## 3-methyl-2-oxobutanoate hydroxymethyltransferase (panB), Staphylococcus aureus

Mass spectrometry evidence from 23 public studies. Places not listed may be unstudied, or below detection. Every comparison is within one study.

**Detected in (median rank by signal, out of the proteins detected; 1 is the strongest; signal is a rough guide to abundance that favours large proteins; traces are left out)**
cultured cells — rank 360 of 1300 (22 studies, middle half 310 to 450)

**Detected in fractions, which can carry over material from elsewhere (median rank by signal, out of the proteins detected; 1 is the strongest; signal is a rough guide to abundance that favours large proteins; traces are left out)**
cultured cells, culture medium — rank 340 of 1400 (1 study)

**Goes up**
500 µM 2,2-dipyridyl (6 h) vs untreated, in Staphylococcus aureus USA300 LAC wild-type cells grown in TSB: 1.6× (n=3)

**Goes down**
crizotinib (0.5x MIC, 2 h) vs untreated, in S. aureus Newman cultured in TSB: 1.5× (n=3)
A549 cell infection environment vs TSB medium, in ciprofloxacin-resistant Staphylococcus aureus (strain NCTC 8325 background): 2× (n=3)
growth in milk vs growth on BHI, in Staphylococcus aureus JE2 (MRSA) cultures grown on agar: 13× (n=5)
growth in milk vs growth on bovine serum, in Staphylococcus aureus JE2 (MRSA) cultures grown on agar: 7.9× (n=5)